== ltaS, Lipoteichoic acid synthase, Staphylococcus aureus ==

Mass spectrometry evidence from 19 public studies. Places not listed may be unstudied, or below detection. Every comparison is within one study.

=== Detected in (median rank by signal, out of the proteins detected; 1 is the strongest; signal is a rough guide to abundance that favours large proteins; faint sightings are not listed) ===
cultured cells  rank 540 of 1400 (16 studies, middle half 450 to 720)

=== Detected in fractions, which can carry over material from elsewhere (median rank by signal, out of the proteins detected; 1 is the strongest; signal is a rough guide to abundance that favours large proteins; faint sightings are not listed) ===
cultured cells, cell surface  rank 12 of 750 (1 study)
cultured cells, culture medium  rank 11 of 550 (4 studies, 2 to 28)

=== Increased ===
Staphylococcus aureus NCTC8325 cultures in Mueller-Hinton broth | stationary phase vs exponential phase | 5.9× (n=4)
Staphylococcus aureus USA300 JE2 transposon mutants grown overnight in Todd Hewitt broth | Stk1 (pknB) disruption vs control sdrE disruption | 1.6× (n=4)
cultures of vancomycin-intermediate Staphylococcus aureus strain JKD6008 grown in Mueller-Hinton medium | vancomycin (8 µg/mL, 30 min) vs untreated | 1.5× (n=3)
Staphylococcus aureus USA300 Lac (JE2) cells | 6 µM L15 (5 h) vs DMSO | 1.6× (n=4)
secreted proteins from Staphylococcus aureus USA300 LAC cultures grown in TSB | 6 h vs 3 h of growth | 1.6× (n=4)
Staphylococcus aureus JE2 (MRSA) cultures grown on agar | growth in milk vs growth on BHI | 3.1× (n=5)
Staphylococcus aureus JE2 (MRSA) cultures grown on agar | growth in milk vs growth on bovine serum | 39× (n=5)

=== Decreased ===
ciprofloxacin-resistant Staphylococcus aureus (strain NCTC 8325 background) | A549 cell infection environment vs TSB medium | 1.9× (n=3)
ciprofloxacin-sensitive Staphylococcus aureus (strain NCTC 8325 background) | A549 cell infection environment vs TSB medium | 1.6× (n=3)
Staphylococcus aureus USA300 LAC wild-type cells grown in TSB | 500 µM 2,2-dipyridyl (6 h) vs untreated | 1.8× (n=3)
cells of Staphylococcus aureus USA300 LAC grown in TSB | 6 h vs 3 h of growth | 1.9× (n=4)
cells of Staphylococcus aureus USA300 LAC grown in TSB | 16 h vs 3 h of growth | 3.2× (n=4)
secreted proteins from Staphylococcus aureus USA300 LAC cultures grown in TSB | 16 h vs 3 h of growth | 1.7× (n=4)
Staphylococcus aureus USA300 JE2 cultures in BHI broth | cefazolin (16 µg/mL) vs untreated | 2.4× (n=3)
Staphylococcus aureus JE2 (MRSA) cultures grown on agar | growth on bovine serum vs growth on BHI | 11× (n=5)